Sus scrofa Serine incorporator 5 (SERINC5)

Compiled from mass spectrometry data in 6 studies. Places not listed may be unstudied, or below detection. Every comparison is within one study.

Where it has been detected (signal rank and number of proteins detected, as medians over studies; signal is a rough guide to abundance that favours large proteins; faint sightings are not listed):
• pancreas [rank 1800 of 6500 (2 studies, 1300 to 2400)]
• lung [rank 4000 of 6100 (1 study)]
• pituitary gland [rank 4200 of 6400 (1 study)]

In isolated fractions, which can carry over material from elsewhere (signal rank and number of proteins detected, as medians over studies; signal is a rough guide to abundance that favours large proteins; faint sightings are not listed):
• seminal plasma, extracellular vesicles [rank 420 of 1500 (2 studies, 320 to 530)]